== Lipids in fasting human serum from a cancer prevention cohort, negative-ion LC-MS ==

Fasting serum was collected at the baseline visit of the Alpha-Tocopherol, Beta-Carotene Cancer Prevention Study, a supplementation trial in middle-aged and older male smokers. It was stored frozen for many years before untargeted lipid profiling. These samples come from participants who served as matched controls and were not diagnosed with liver cancer. Negative-ion electrospray favours free fatty acids and acidic lipids; ceramides, sphingomyelins and phosphatidylcholines are also detected, mainly as adducts.

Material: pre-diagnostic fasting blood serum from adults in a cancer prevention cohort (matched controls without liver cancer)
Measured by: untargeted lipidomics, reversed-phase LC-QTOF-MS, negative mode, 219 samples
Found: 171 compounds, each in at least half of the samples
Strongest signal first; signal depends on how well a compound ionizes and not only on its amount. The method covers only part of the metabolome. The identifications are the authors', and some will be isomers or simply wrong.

Palmitic acid; Oleic acid; Linoleic acid; SM 34:1;O2; PC 34:2; Cer 42:1;O2; SM 42:2;O2; PC 34:1; LPC 16:0; PC 36:4; PC 36:2; PC 36:3; Cer 42:2;O2; Palmitoleic acid; PC 36:5; PC 36:1; Cer 40:1;O2; LPC 18:0; SM 42:1;O2; PC 38:6; Cer 41:1;O2; SM 40:1;O2; SM 32:1;O2; PC 38:4; SM 34:2;O2; SM 41:1;O2; SM 40:2;O2.
Myristic acid; PC 38:3; PC 38:5; PC 40:6; SM 38:1;O2; LPC 18:2; SM 36:1;O2; Docosahexaenoic acid; SM 42:3;O2; LPC 18:1; Cer 43:1;O2; Arachidonic acid; SM 41:2;O2; SM 39:1;O2; PE O-38:5; GlcCer 42:1;O2; Linolenic acid; Cer 34:1;O2; PC 34:3; SM 33:1;O2; PC 32:1; PC 32:0; FA 20:1; Margaric acid; GlcCer 18:1;O2/22:0; Arachidic acid; GlcCer 18:1;O2/24:1.
PC O-36:4; Cer 38:1;O2; PE O-40:7; PI 18:0_22:6; PE 38:4; PC O-38:5; PE O-38:7; PC O-34:3; PE 36:2; PE O-36:5; Cer 36:1;O2; GlcCer 41:1;O2; PE O-36:3; SM 43:2;O2; PC 35:2; Cer 42:0;O2; PE 38:6; PI 34:2; PE O-38:6; HexCer 14:1;O2/20:0;O; Cer 39:1;O2; PC O-38:4; Pentadecylic acid; PC O-34:2; PC 40:5; PE 36:4; Cer 40:2;O2.
PC 38:2; SM 36:2;O2; PC 32:2; Lignoceric acid; PC O-36:5; Cer 44:1;O2; EPA; Cer 40:0;O2; PC O-34:1; PC 35:1; Lauric acid; SM 38:2;O2; Dihomo-gamma-linolenic acid; Erucic acid; FA 20:2; PE O-40:8; Physeteric acid; PC 33:1; SM 43:1;O2; SM 34:0;O2; PE O-34:3; Nervonic acid; PE 34:2; PC 40:8; PC 33:2; PE O-36:2; PC O-44:5.
PC O-32:0; Cer-OS 18:2/23:1; PE O-40:6; LPE 18:2; PI 18:0_20:4; PC 40:7; Behenic acid; PC 37:4; SM 32:2;O2; PC 40:4; SM 37:1;O2; LPC 16:1; GlcCer 38:1;O2; PC 34:4; LPE 22:6; PC O-38:6; PC O-42:5; PE O-36:6; PE O-34:2; LPE 16:0; LPC 20:3; Cerotic acid; PC 35:4; Cer 33:1;O2; PE O-40:5; Cer 32:1;O2; PC O-36:2.
SM 30:1;O2; PC O-40:5; PC 37:2; LPE 20:4; SM 39:2;O2; Cer 34:0;O2; PC O-40:4; SM 32:0;O2; PE O-38:4; PE 34:1; PC O-36:3; LPC 14:0; FA 20:3; SM 36:3;O2; Cer 34:2;O2; SM 44:2;O2; PE 36:3; SM 36:0;O2; Capric acid; PI 18:0_20:3; PI 18:0_18:2; Montanic acid; Tridecylic acid; SM 40:3;O2; PE 38:2; PI 38:5; LPC 22:5.
PE 36:1; SM 42:0;O2; FA 15:1; Undecylic acid; Caprylic acid; LPC 20:1; FA 22:2; LPC 20:2; PC O-42:6.

Free fatty acids lead the list, with palmitic and oleic acid far ahead and linoleic acid next, followed by the main serum sphingomyelins and phosphatidylcholines such as SM 34:1 and PC 34:2. Signal strength depends heavily on how well each lipid class ionizes in this mode, so ranks across classes do not reflect serum concentrations. Identifications should be treated as putative.